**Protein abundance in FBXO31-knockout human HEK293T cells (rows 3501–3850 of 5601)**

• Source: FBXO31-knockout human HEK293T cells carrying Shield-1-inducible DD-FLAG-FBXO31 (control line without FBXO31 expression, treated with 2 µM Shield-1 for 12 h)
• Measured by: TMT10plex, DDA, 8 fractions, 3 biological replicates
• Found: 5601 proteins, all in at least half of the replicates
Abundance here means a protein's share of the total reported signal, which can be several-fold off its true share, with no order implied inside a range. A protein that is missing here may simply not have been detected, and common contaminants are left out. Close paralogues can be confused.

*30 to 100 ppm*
Symbol	Name
AAR2	Protein AAR2 homolog
ACOT8	Acyl-coenzyme A thioesterase 8
ADD2	Beta-adducin
AFG2B	ATPase family gene 2 protein homolog B
AGAP3	Arf-GAP with GTPase, ANK repeat and PH domain-containing protein 3
AGO2	Protein argonaute-2
AGPAT1	1-acyl-sn-glycerol-3-phosphate acyltransferase alpha
AGPAT2	1-acyl-sn-glycerol-3-phosphate acyltransferase beta
AGPAT3	1-acyl-sn-glycerol-3-phosphate acyltransferase gamma
ALDH16A1	Aldehyde dehydrogenase family 16 member A1
AMMECR1	Nuclear protein AMMECR1
ANAPC10	Anaphase-promoting complex subunit 10
ANAPC2	Anaphase-promoting complex subunit 2
ANAPC4	Anaphase-promoting complex subunit 4
ANK3	Ankyrin-3
ANKS1A	Ankyrin repeat and SAM domain-containing protein 1A
AP1G2	AP-1 complex subunit gamma-like 2
APIP	Methylthioribulose-1-phosphate dehydratase
APTX	Aprataxin
ARF6	ADP-ribosylation factor 6
ARFGEF1	Brefeldin A-inhibited guanine nucleotide-exchange protein 1
ARID3B	AT-rich interactive domain-containing protein 3B
ARMC8	Armadillo repeat-containing protein 8
ARMCX3	Armadillo repeat-containing X-linked protein 3
ARPIN	Arpin
ASB6	Ankyrin repeat and SOCS box protein 6
ATE1	Arginyl-tRNA--protein transferase 1
ATG2B	Autophagy-related protein 2 homolog B
ATP5PF	ATP synthase peripheral stalk subunit F6, mitochondrial
ATP6V0C	V-type proton ATPase 16 kDa proteolipid subunit c
ATR	Serine/threonine-protein kinase ATR
B3GALT6	Beta-1,3-galactosyltransferase 6
B3GAT3	Galactosylgalactosylxylosylprotein 3-beta-glucuronosyltransferase 3
BABAM2	BRISC and BRCA1-A complex member 2
BAX	Apoptosis regulator BAX
BCR	Breakpoint cluster region protein
BLTP2	Bridge-like lipid transfer protein family member 2
BRAT1	Integrator complex assembly factor BRAT1
BSDC1	BSD domain-containing protein 1
C1D	Nuclear nucleic acid-binding protein C1D
CAAP1	Caspase activity and apoptosis inhibitor 1
CACTIN	Splicing factor Cactin
CANT1	Soluble calcium-activated nucleotidase 1
CCDC9	Coiled-coil domain-containing protein 9
CCNYL1	Cyclin-Y-like protein 1
CD47	Leukocyte surface antigen CD47
CDC20	Cell division cycle protein 20 homolog
CDC34	Ubiquitin-conjugating enzyme E2 R1
CDH2	Cadherin-2
CDK5RAP1	Mitochondrial tRNA methylthiotransferase CDK5RAP1
CDK8	Cyclin-dependent kinase 8
CEBPZOS	Protein CEBPZOS
CGN	Cingulin
CHLSN	Protein cholesin
CHRAC1	Chromatin accessibility complex protein 1
CLASRP	CLK4-associating serine/arginine rich protein
CNOT11	CCR4-NOT transcription complex subunit 11
COA1	Cytochrome c oxidase assembly factor 1 homolog
COG1	Conserved oligomeric Golgi complex subunit 1
COL14A1	Collagen alpha-1(XIV) chain
CORO1A	Coronin-1A
CRELD2	Protein disulfide isomerase CRELD2
CRK	Adapter molecule crk
CTDP1	RNA polymerase II subunit A C-terminal domain phosphatase
CTU2	Cytoplasmic tRNA 2-thiolation protein 2
CUSTOS	Protein CUSTOS
CWC25	Pre-mRNA-splicing factor CWC25 homolog
DACH1	Dachshund homolog 1
DAPK3	Death-associated protein kinase 3
DBI	Acyl-CoA-binding protein
DCTN5	Dynactin subunit 5
DCUN1D1	DCN1-like protein 1
DHRS11	Dehydrogenase/reductase SDR family member 11
DNAJC13	DnaJ homolog subfamily C member 13
DNAJC16	DnaJ homolog subfamily C member 16
DNAJC5	DnaJ homolog subfamily C member 5
DNASE2	Deoxyribonuclease-2-alpha
DNPEP	Aspartyl aminopeptidase
DNTTIP1	Deoxynucleotidyltransferase terminal-interacting protein 1
DPH6	Diphthine--ammonia ligase
DPY19L3	Protein C-mannosyl-transferase DPY19L3
DRAP1	Dr1-associated corepressor
DTD1	D-aminoacyl-tRNA deacylase 1
DUSP12	Dual specificity protein phosphatase 12
DXO	Decapping and exoribonuclease protein
EMC8	ER membrane protein complex subunit 8
ENDOG	Endonuclease G, mitochondrial
EPCAM	Epithelial cell adhesion molecule
EPHA7	Ephrin type-A receptor 7
ERCC3	General transcription and DNA repair factor IIH helicase/translocase subunit XPB
ERI3	ERI1 exoribonuclease 3
ERICH1	Glutamate-rich protein 1
ESS2	Splicing factor ESS-2 homolog
EXOSC2	Exosome complex component RRP4
EXOSC4	Exosome complex component RRP41
EXOSC7	Exosome complex component RRP42
FADS2	Acyl-CoA 6-desaturase
FAH	Fumarylacetoacetase
FAM133B	Protein FAM133B
FAM162A	Protein FAM162A
FARP1	FERM, ARHGEF and pleckstrin domain-containing protein 1
FBXO28	F-box only protein 28
FIRRM	FIGNL1-interacting regulator of recombination and mitosis
FNTB	Protein farnesyltransferase subunit beta
FOXK2	Forkhead box protein K2
FOXO3	Forkhead box protein O3
FUCA2	Plasma alpha-L-fucosidase
FXN	Frataxin, mitochondrial
GAA	Lysosomal alpha-glucosidase
GABPB1	GA-binding protein subunit beta-1
GALE	UDP-glucose 4-epimerase
GALNT3	Polypeptide N-acetylgalactosaminyltransferase 3
GAR1	H/ACA ribonucleoprotein complex subunit 1
GEMIN2	Gem-associated protein 2
GEMIN6	Gem-associated protein 6
GET1	Guided entry of tail-anchored proteins factor 1
GK3	Glycerol kinase 3
GNAI2	Guanine nucleotide-binding protein G(i) subunit alpha-2
GNB1L	Guanine nucleotide-binding protein subunit beta-like protein 1
GNG12	Guanine nucleotide-binding protein G(I)/G(S)/G(O) subunit gamma-12
GOLGA7	Golgin subfamily A member 7
GPX8	Probable glutathione peroxidase 8
GSN	Gelsolin
GSTA4	Glutathione S-transferase A4
H2AC21	Histone H2A type 2-B
HDDC2	5'-deoxynucleotidase HDDC2
HELB	DNA helicase B
HIRA	Protein HIRA
HNRNPH2	Heterogeneous nuclear ribonucleoprotein H2
HOMER1	Homer protein homolog 1
HSD17B7	3-keto-steroid reductase/17-beta-hydroxysteroid dehydrogenase 7
HSDL1	Inactive hydroxysteroid dehydrogenase-like protein 1
HSPA13	Heat shock 70 kDa protein 13
HYPK	Huntingtin-interacting protein K
IAH1	Isoamyl acetate-hydrolyzing esterase 1 homolog
IFT74	Intraflagellar transport protein 74 homolog
ING4	Inhibitor of growth protein 4
INTS11	Integrator complex subunit 11
INTS14	Integrator complex subunit 14
INTS2	Integrator complex subunit 2
INTS6	Integrator complex subunit 6
IQCB1	IQ calmodulin-binding motif-containing protein 1
ITGA2	Integrin alpha-2
ITPR2	Inositol 1,4,5-trisphosphate-gated calcium channel ITPR2
IVNS1ABP	Influenza virus NS1A-binding protein
JMJD6	Bifunctional arginine demethylase and lysyl-hydroxylase JMJD6
JPT2	Jupiter microtubule associated homolog 2
KCTD15	BTB/POZ domain-containing protein KCTD15
KIAA2013	Uncharacterized protein KIAA2013
KIF20A	Kinesin-like protein KIF20A
KMT2B	Histone-lysine N-methyltransferase 2B
LACTB	Serine beta-lactamase-like protein LACTB, mitochondrial
LANCL2	LanC-like protein 2
LCMT1	Leucine carboxyl methyltransferase 1
LEMD2	LEM domain-containing protein 2
LIG4	DNA ligase 4
LIMD2	LIM domain-containing protein 2
LNPEP	Leucyl-cystinyl aminopeptidase
LPGAT1	Acyl-CoA:lysophosphatidylglycerol acyltransferase 1
LPP	Lipoma-preferred partner
LRWD1	Leucine-rich repeat and WD repeat-containing protein 1
LSM3	U6 snRNA-associated Sm-like protein LSm3
LSM4	U6 snRNA-associated Sm-like protein LSm4
LYN	Tyrosine-protein kinase Lyn
LZTFL1	Leucine zipper transcription factor-like protein 1
MAN1A1	Mannosyl-oligosaccharide 1,2-alpha-mannosidase IA
MBD1	Methyl-CpG-binding domain protein 1
MECP2	Methyl-CpG-binding protein 2
MED16	Mediator of RNA polymerase II transcription subunit 16
MED24	Mediator of RNA polymerase II transcription subunit 24
METTL16	RNA N(6)-adenosine-methyltransferase METTL16
METTL3	N(6)-adenosine-methyltransferase catalytic subunit METTL3
MID1	E3 ubiquitin-protein ligase Midline-1
MIER1	Mesoderm induction early response protein 1
MIX23	Protein MIX23
MNX1	Motor neuron and pancreas homeobox protein 1
MOB3A	MOB kinase activator 3A
MOCS2	Molybdopterin synthase catalytic subunit
MOSPD2	Motile sperm domain-containing protein 2
MPG	DNA-3-methyladenine glycosylase
MPZL1	Myelin protein zero-like protein 1
MRM3	rRNA methyltransferase 3, mitochondrial
MRPL14	Large ribosomal subunit protein uL14m
MRPL24	Large ribosomal subunit protein uL24m
MRPL28	Large ribosomal subunit protein bL28m
MRPL34	Large ribosomal subunit protein bL34m
MRPL48	Large ribosomal subunit protein mL48
MRPL50	Large ribosomal subunit protein mL50
MSTO1	Protein misato homolog 1
MTF2	Metal-response element-binding transcription factor 2
MTFP1	Mitochondrial fission process protein 1
MTHFS	5-formyltetrahydrofolate cyclo-ligase
MTMR2	Phosphatidylinositol-3,5-bisphosphate 3-phosphatase MTMR2
MTX2	Metaxin-2
MVD	Diphosphomevalonate decarboxylase
NABP2	SOSS complex subunit B1
NCS1	Neuronal calcium sensor 1
NCSTN	Nicastrin
NDUFA13	NADH dehydrogenase [ubiquinone] 1 alpha subcomplex subunit 13
NDUFB3	NADH dehydrogenase [ubiquinone] 1 beta subcomplex subunit 3
NDUFB6	NADH dehydrogenase [ubiquinone] 1 beta subcomplex subunit 6
NDUFS5	NADH dehydrogenase [ubiquinone] iron-sulfur protein 5
NECAP2	Adaptin ear-binding coat-associated protein 2
NEK7	Serine/threonine-protein kinase Nek7
NEU1	Sialidase-1
NFU1	NFU1 iron-sulfur cluster scaffold homolog, mitochondrial
NIPSNAP1	Protein NipSnap homolog 1
NIPSNAP3A	Protein NipSnap homolog 3A
NKAP	NF-kappa-B-activating protein
NKIRAS2	NF-kappa-B inhibitor-interacting Ras-like protein 2
NOA1	Nitric oxide-associated protein 1
NRF1	Nuclear respiratory factor 1
NSUN5	28S rRNA (cytosine-C(5))-methyltransferase
NT5C3B	7-methylguanosine phosphate-specific 5'-nucleotidase
NUDT15	Nucleotide triphosphate diphosphatase NUDT15
NUDT3	Diphosphoinositol polyphosphate phosphohydrolase 1
NUTF2	Nuclear transport factor 2
OBSL1	Obscurin-like protein 1
OMA1	Metalloendopeptidase OMA1, mitochondrial
P3H4	Endoplasmic reticulum protein SC65
PAK1	Serine/threonine-protein kinase PAK 1
PAN2	PAN2-PAN3 deadenylation complex catalytic subunit PAN2
PCYT2	Ethanolamine-phosphate cytidylyltransferase
PDLIM7	PDZ and LIM domain protein 7
PDRG1	p53 and DNA damage-regulated protein 1
PFDN6	Prefoldin subunit 6
PGM2L1	Glucose 1,6-bisphosphate synthase
PLBD2	Putative phospholipase B-like 2
PLCL2	Inactive phospholipase C-like protein 2
PNPO	Pyridoxine-5'-phosphate oxidase
PODXL	Podocalyxin
POLA2	DNA polymerase alpha subunit B
POLR2J	DNA-directed RNA polymerase II subunit RPB11-a
PPM1B	Protein phosphatase 1B
PPP2R5E	Serine/threonine-protein phosphatase 2A 56 kDa regulatory subunit epsilon isoform
PPP3R1	Calcineurin subunit B type 1
PPP6R1	Serine/threonine-protein phosphatase 6 regulatory subunit 1
PRPSAP1	Phosphoribosyl pyrophosphate synthase-associated protein 1
PRUNE1	Exopolyphosphatase PRUNE1
PTPN9	Tyrosine-protein phosphatase non-receptor type 9
PTRH2	Peptidyl-tRNA hydrolase 2, mitochondrial
PTS	6-pyruvoyl tetrahydrobiopterin synthase
PXN	Paxillin
PYCR3	Pyrroline-5-carboxylate reductase 3
QPRT	Nicotinate-nucleotide pyrophosphorylase [carboxylating]
QSER1	Glutamine and serine-rich protein 1
RABEPK	Rab9 effector protein with kelch motifs
RABGAP1L	Rab GTPase-activating protein 1-like, isoform 10
RALB	Ras-related protein Ral-B
RALBP1	RalA-binding protein 1
RALGAPB	Ral GTPase-activating protein subunit beta
RAPGEF6	Rap guanine nucleotide exchange factor 6
RBFOX2	RNA binding protein fox-1 homolog 2
RBM45	RNA-binding protein 45
RBM7	RNA-binding protein 7
RCC1L	RCC1-like G exchanging factor-like protein
RETSAT	All-trans-retinol 13,14-reductase
RIC8A	Chaperone Ric-8A
RIOX1	Ribosomal oxygenase 1
RNF113A	E3 ubiquitin-protein ligase RNF113A
RNF2	E3 ubiquitin-protein ligase RING2
RNF5	E3 ubiquitin-protein ligase RNF5
RPF1	Ribosome production factor 1
RPS6KB1	Ribosomal protein S6 kinase beta-1
RPUSD3	Mitochondrial mRNA pseudouridine synthase RPUSD3
RRAGC	Ras-related GTP-binding protein C
RSL24D1	Probable ribosome biogenesis protein RLP24
RTKN	Rhotekin
S100A11	Protein S100-A11
SAP130	Histone deacetylase complex subunit SAP130
SCLY	Selenocysteine lyase
SCRN3	Secernin-3
SENP1	Sentrin-specific protease 1
SEPTIN8	Septin-8
SETD1A	Histone-lysine N-methyltransferase SETD1A
SH3GL2	Endophilin-A1
SHCBP1	SHC SH2 domain-binding protein 1
SIGMAR1	Sigma non-opioid intracellular receptor 1
SKP2	S-phase kinase-associated protein 2
SLC25A6	ADP/ATP translocase 3
SLC30A7	Zinc transporter 7
SLC38A2	Sodium-coupled neutral amino acid symporter 2
SLC39A7	Zinc transporter SLC39A7
SNX12	Sorting nexin-12
SNX30	Sorting nexin-30
SOAT1	Sterol O-acyltransferase 1
SPAG7	Sperm-associated antigen 7
SPAST	Spastin
SPCS3	Signal peptidase complex subunit 3
SPECC1	Cytospin-B
SRA1	Steroid receptor RNA activator 1
SRXN1	Sulfiredoxin-1
SSR3	Translocon-associated protein subunit gamma
STK38	Serine/threonine-protein kinase 38
STK39	STE20/SPS1-related proline-alanine-rich protein kinase
TADA3	Transcriptional adapter 3
TAF5	Transcription initiation factor TFIID subunit 5
TAF7	Transcription initiation factor TFIID subunit 7
TAP2	Antigen peptide transporter 2
TBC1D24	TBC1 domain family member 24
TBPL2	TATA box-binding protein-like 2
TCF20	Transcription factor 20
TDP1	Tyrosyl-DNA phosphodiesterase 1
TDRKH	Tudor and KH domain-containing protein
TERF2	Telomeric repeat-binding factor 2
TFCP2	Alpha-globin transcription factor CP2
THNSL1	Threonine synthase-like 1
TIMM17B	Mitochondrial import inner membrane translocase subunit Tim17-B
TIPIN	TIMELESS-interacting protein
TMEM126A	Transmembrane protein 126A
TMEM201	Transmembrane protein 201
TMEM70	Transmembrane protein 70, mitochondrial
TNPO2	Transportin-2
TNRC6A	Trinucleotide repeat-containing gene 6A protein
TOLLIP	Toll-interacting protein
TONSL	Tonsoku-like protein
TPMT	Thiopurine S-methyltransferase
TRAPPC11	Trafficking protein particle complex subunit 11
TRAPPC2L	Trafficking protein particle complex subunit 2-like protein
TRIM65	E3 ubiquitin-protein ligase TRIM65
TRMU	Mitochondrial tRNA-specific 2-thiouridylase 1
TRNAU1AP	tRNA selenocysteine 1-associated protein 1
TSC2	Tuberin
TSR2	Pre-rRNA-processing protein TSR2 homolog
TUBA1C	Tubulin alpha-1C chain
TWNK	Twinkle mtDNA helicase
TYW3	tRNA wybutosine-synthesizing protein 3 homolog
UBE2E2	Ubiquitin-conjugating enzyme E2 E2
UBE2G2	Ubiquitin-conjugating enzyme E2 G2
UBE2H	Ubiquitin-conjugating enzyme E2 H
UBE2V1	Ubiquitin-conjugating enzyme E2 variant 1
UQCR10	Cytochrome b-c1 complex subunit 9
VAMP8	Vesicle-associated membrane protein 8
VCPIP1	Deubiquitinating protein VCPIP1
VPS18	Vacuolar protein sorting-associated protein 18 homolog
VPS28	Vacuolar protein sorting-associated protein 28 homolog
VPS51	Vacuolar protein sorting-associated protein 51 homolog
VPS72	Vacuolar protein sorting-associated protein 72 homolog
VTI1B	Vesicle transport through interaction with t-SNAREs homolog 1B
WAC	WW domain-containing adapter protein with coiled-coil
WDR74	WD repeat-containing protein 74
WDR91	WD repeat-containing protein 91
YEATS2	YEATS domain-containing protein 2
YOD1	Ubiquitin thioesterase OTU1
ZBTB10	Zinc finger and BTB domain-containing protein 10
ZFAND6	AN1-type zinc finger protein 6
ZMYM3	Zinc finger MYM-type protein 3
ZNG1B	Zinc-regulated GTPase metalloprotein activator 1B
ZNHIT2	Zinc finger HIT domain-containing protein 2
ZZEF1	Zinc finger ZZ-type and EF-hand domain-containing protein 1